**Cops8 COP9 signalosome complex subunit 8, Mus musculus [Q8VBV7] (entries 1 to 172 of 344)**

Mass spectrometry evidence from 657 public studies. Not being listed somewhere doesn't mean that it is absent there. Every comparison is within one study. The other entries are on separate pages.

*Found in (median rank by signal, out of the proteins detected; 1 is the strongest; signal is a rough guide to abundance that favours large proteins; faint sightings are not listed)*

- MII oocytes; no. 480 of 3800 (4 studies, 340 to 1200)
- 1-cell embryo; no. 360 of 2000 (2 studies, 320 to 390)
- metaphase II oocytes; no. 320 of 1600 (1 study)
- calvarial osteoblasts; no. 570 of 4800 (1 study)
- 2-cell embryo; no. 380 of 1800 (2 studies, 310 to 450)
- round spermatids; no. 730 of 6100 (2 studies, 460 to 1000)
- oocytes and preimplantation embryos; no. 480 of 2600 (1 study)
- Pfa1 cells; no. 600 of 4100 (1 study)
- late 2-cell embryo; no. 730 of 5200 (2 studies, 460 to 990)
- late 1-cell embryo; no. 770 of 5200 (2 studies, 460 to 1100)
- 4-cell embryo; no. 440 of 1700 (4 studies, 330 to 540)
- morula; no. 540 of 2400 (4 studies, 240 to 760)
- frontal cortex; no. 780 of 4200 (3 studies, 590 to 1700)
- oocytes; no. 540 of 2000 (7 studies, 360 to 700)
- cone photoreceptors; no. 400 of 1100 (1 study)
- 8-cell embryo; no. 530 of 1900 (4 studies, 380 to 710)
- dentate gyrus; no. 780 of 3800 (2 studies, 410 to 1200)
- pancreatic cancer organoids; no. 910 of 5100 (1 study)
- C2C12 myoblasts; no. 530 of 1700 (1 study)
- neural retina; no. 1000 of 6200 (2 studies, 780 to 1300)
- tibialis anterior muscle; no. 670 of 2500 (2 studies, 660 to 690)
- cardiac outflow tract; no. 1100 of 6200 (1 study)
- spermatocytes; no. 1100 of 7000 (1 study)
- BMA3.1A7 cells; no. 1000 of 5500 (1 study)
- embryo; no. 1000 of 5400 (2 studies, 610 to 1500)
- olfactory bulb; no. 860 of 3600 (3 studies, 790 to 1800)
- renal proximal tubule cells; no. 660 of 2000 (1 study)
- IMG microglial cells; no. 1300 of 7700 (2 studies, 1100 to 1400)
- retinal progenitor cells; no. 1000 of 4700 (1 study)
- mini-oocytes; no. 1100 of 6000 (1 study)
- lung tumor; no. 1000 of 5000 (2 studies, 860 to 1200)
- BV-2 cells; no. 1200 of 6000 (5 studies, 1100 to 2400)
- spermatogonia; no. 1200 of 5900 (2 studies, 1000 to 1300)
- primary neurons; no. 1500 of 9200 (1 study)
- peripheral nerve; no. 840 of 2900 (1 study)
- spinal cord; no. 900 of 3400 (4 studies, 630 to 1100)
- LM3 cells; no. 1200 of 5800 (1 study)
- Renca cells; no. 480 of 920 (1 study)
- lung adenocarcinoma cells; no. 1200 of 5500 (1 study)
- blastocyst; no. 1000 of 4200 (5 studies, 750 to 1700)
- full-grown oocytes; no. 910 of 3200 (2 studies, 330 to 1500)
- astrocytes; no. 1300 of 6800 (2 studies, 1200 to 1500)
- granulosa cells; no. 930 of 3200 (1 study)
- corpus callosum; no. 1200 of 5100 (2 studies, 630 to 1700)
- C2C12 myotubes; no. 1000 of 3800 (3 studies, 460 to 1500)
- hematopoietic progenitor cells; no. 1400 of 6600 (1 study)
- pancreatic cancer cells; no. 1400 of 7100 (1 study)
- pancreatic beta cells; no. 890 of 2700 (2 studies, 490 to 1300)
- hepatoma cells; no. 1600 of 8600 (1 study)
- CT26 cells; no. 790 of 2100 (1 study)
- pluripotent stem cells; no. 1400 of 7000 (1 study)
- neural progenitor cells; no. 1200 of 4600 (2 studies, 1100 to 1300)
- RAW264.7 cells; no. 1200 of 5100 (4 studies, 1200 to 1900)
- small cell lung cancer cells; no. 1300 of 5700 (1 study)
- Hepa 1-6 cells; no. 1400 of 6100 (2 studies, 740 to 2000)
- pancreas; no. 1500 of 7000 (3 studies, 1300 to 1900)
- back skin; no. 1100 of 3600 (1 study)
- rectus femoris muscle; no. 920 of 2700 (1 study)
- thymus; no. 1600 of 7800 (3 studies, 1300 to 1800)
- T cells; no. 1400 of 6100 (3 studies, 1300 to 4100)
- retina; no. 1000 of 3100 (13 studies, middle half 950 to 1200)
- pre-B cells; no. 1000 of 3000 (2 studies, 810 to 1200)
- peritoneal macrophages; no. 1500 of 6800 (1 study)
- cortical cultures; no. 950 of 2700 (2 studies, 650 to 1300)
- CGR8 cells; no. 1400 of 6000 (1 study)
- anterior presomitic mesoderm; no. 1600 of 7500 (1 study)
- cerebellum; no. 1400 of 5700 (8 studies, middle half 1100 to 2100)
- NIH-3T3 cells; no. 1300 of 4900 (7 studies, 800 to 3900)
- neuroblastoma tumor; no. 1700 of 8200 (2 studies, 1700 to 1800)
- posterior presomitic mesoderm; no. 1600 of 7400 (1 study)
- primary hepatocytes; no. 1400 of 4900 (2 studies, 1000 to 1700)
- somites; no. 1700 of 7500 (1 study)
- Neuro-2a cells; no. 1400 of 5200 (4 studies, 510 to 1600)
- hippocampal neurons; no. 1700 of 7300 (2 studies, 1500 to 1800)
- immortalized macrophages; no. 1100 of 3400 (2 studies, 960 to 1300)
- splenic red pulp macrophages; no. 1600 of 6400 (1 study)
- gastrocnemius muscle; no. 1200 of 3800 (4 studies, 1200 to 1600)
- Hoxb8 progenitor cells; no. 1400 of 4800 (1 study)
- GT1-7 cells; no. 1200 of 3700 (1 study)
- forepaw; no. 1200 of 3500 (1 study)
- immortalized bone marrow-derived macrophages; no. 1300 of 3900 (4 studies, 1200 to 1500)
- cochlea; no. 730 of 1300 (1 study)
- microglia; no. 1600 of 6100 (8 studies, middle half 1400 to 1900)
- pancreatic islets; no. 1600 of 5700 (4 studies, 1100 to 1900)
- mammary tumor cells; no. 1100 of 2800 (2 studies, 720 to 1400)
- striatum; no. 1500 of 5400 (8 studies, middle half 1200 to 2400)
- embryonic cerebral cortex; no. 1600 of 6200 (2 studies, 930 to 2300)
- iKras PDAC cells; no. 1500 of 5100 (1 study)
- testis; no. 1500 of 5200 (9 studies, middle half 1100 to 1600)
- lens; no. 1200 of 3100 (2 studies, 1000 to 1300)
- skeletal muscle; no. 1200 of 3300 (13 studies, middle half 900 to 1300)
- hypothalamus; no. 1300 of 3900 (9 studies, middle half 790 to 1400)
- suprachiasmatic nucleus; no. 820 of 1500 (1 study)
- CD8+ T cells; no. 1700 of 6500 (12 studies, middle half 1300 to 2100)
- marginal zone B cells; no. 1500 of 4900 (1 study)
- splenic marginal zone B cells; no. 1500 of 4900 (1 study)
- cortex; no. 1400 of 4200 (3 studies, 910 to 1500)
- dentate gyrus granule cell layer; no. 1300 of 3700 (1 study)
- TtT/GF cells; no. 940 of 2000 (1 study)
- sciatic nerve; no. 1600 of 5500 (6 studies, 830 to 1900)
- left ventricle; no. 1500 of 4800 (5 studies, 1200 to 2600)
- preCFU-E bone marrow progenitors; no. 1400 of 4400 (1 study)
- mast cells; no. 1700 of 6600 (1 study)
- cortical cultures (Mus musculus with Human alphaherpesvirus 1); no. 1400 of 4100 (1 study)
- hippocampus; no. 1400 of 4300 (39 studies, middle half 1100 to 1800)
- J774A.1 cells; no. 1700 of 5900 (1 study)
- intestine; no. 1900 of 7800 (2 studies, 1800 to 2000)
- hippocampal CA pyramidal cell layer; no. 1300 of 3800 (1 study)
- reticulocytes; no. 960 of 1900 (1 study)
- ovary; no. 1800 of 6900 (2 studies, 1000 to 2600)
- embryonic fibroblasts; no. 1600 of 5000 (25 studies, middle half 1200 to 2100)
- mIMCD-3 cells; no. 1600 of 5100 (2 studies, 1500 to 1700)
- lens fiber cells; no. 1100 of 2300 (1 study)
- NCU10K cells; no. 1300 of 3600 (1 study)
- cerebral cortex; no. 1600 of 5400 (12 studies, middle half 1500 to 2100)
- MPC3 cells; no. 1100 of 2500 (1 study)
- dorsal root ganglion; no. 2000 of 7900 (3 studies, 1900 to 3500)
- hematopoietic stem cells; no. 1600 of 5100 (2 studies, 1100 to 2100)
- Pfa1 embryonic fibroblasts; no. 980 of 1900 (1 study)
- CD4+ T cells; no. 1900 of 7100 (7 studies, 1200 to 4700)
- cortical GFP-negative cells; no. 1400 of 3900 (2 studies, 1300 to 1600)
- spleen; no. 1800 of 6100 (11 studies, middle half 1600 to 2200)
- nucleus accumbens; no. 980 of 1900 (3 studies, 910 to 1000)
- hepatocellular carcinoma tumor; no. 750 of 1100 (1 study)
- neocortex; no. 1600 of 5100 (1 study)
- hippocampal graft (Homo sapiens with Mus musculus); no. 2000 of 7600 (1 study)
- head; no. 1700 of 5800 (1 study)
- neural stem cells; no. 1500 of 4000 (3 studies, 1300 to 1800)
- cultured hippocampal neurons; no. 1500 of 4400 (1 study)
- medial prefrontal cortex; no. 1100 of 2400 (1 study)
- brain; no. 1600 of 5000 (39 studies, middle half 1200 to 2100)
- skeletal muscle fibers; no. 1000 of 1800 (1 study)
- soleus muscle; no. 1600 of 4500 (6 studies, 810 to 2800)
- bEnd.3 cells; no. 1700 of 5300 (2 studies, 1300 to 2100)
- CLU177 cells; no. 1500 of 4100 (1 study)
- spleen T cells; no. 1400 of 3300 (1 study)
- heart; no. 1500 of 3600 (31 studies, middle half 1000 to 1800)
- preMegE bone marrow progenitors; no. 1600 of 4200 (1 study)
- large intestine; no. 2100 of 7300 (1 study)
- glomerulus; no. 1900 of 6300 (3 studies, 850 to 2200)
- bone marrow pro/pre-B cells; no. 1600 of 4200 (1 study)
- ventral mesencephalon; no. 930 of 1500 (1 study)
- pancreatic ductal adenocarcinoma xenograft (Homo sapiens with Mus musculus); no. 1300 of 2800 (1 study)
- pericytes; no. 1700 of 5000 (1 study)
- embryonic stem cells; no. 1700 of 5000 (25 studies, middle half 1500 to 2200)
- hippocampal slice culture; no. 1000 of 1700 (1 study)
- medial forebrain bundle; no. 950 of 1500 (1 study)
- muscle; no. 1500 of 3500 (2 studies, 1300 to 1600)
- gastruloids; no. 1800 of 5000 (1 study)
- 3T3-L1 adipocytes; no. 1400 of 3000 (1 study)
- skin fibroblasts; no. 1900 of 5400 (1 study)
- caudate putamen; no. 980 of 1500 (1 study)
- quadriceps muscle; no. 1600 of 4000 (3 studies, 1300 to 2400)
- spinal cord stem cell cultures; no. 2300 of 7700 (1 study)
- cortical neurons; no. 1900 of 5500 (7 studies, 820 to 3200)
- heart infarct border zone; no. 1400 of 2900 (1 study)
- AML12 cells; no. 1700 of 4100 (3 studies, 1200 to 2000)
- prostate; no. 1400 of 3100 (2 studies, 1300 to 1600)
- activated T cells; no. 1200 of 2300 (1 study)
- bone marrow inflammatory monocytes; no. 2200 of 6700 (1 study)
- epididymal white adipose tissue; no. 1800 of 4800 (5 studies, 1300 to 3100)
- MutuDC cells; no. 2100 of 6400 (1 study)
- colon; no. 1800 of 4800 (7 studies, 1500 to 2600)
- cytotoxic T cells; no. 2200 of 6600 (5 studies, 1600 to 2500)
- gonadal white adipocytes; no. 2300 of 7600 (1 study)
- thalamus; no. 1900 of 5200 (2 studies, 980 to 2900)
- subcutaneous white adipose tissue; no. 2100 of 6100 (3 studies, 1500 to 2300)
- forebrain; no. 1800 of 4700 (2 studies, 950 to 2700)
- tail tendon; no. 1300 of 2300 (1 study)
- cortical thymic epithelial cells; no. 1500 of 2900 (1 study)
- brown adipose tissue; no. 1900 of 5000 (8 studies, middle half 1400 to 2300)
- fibroblasts; no. 2200 of 6400 (2 studies, 1600 to 2700)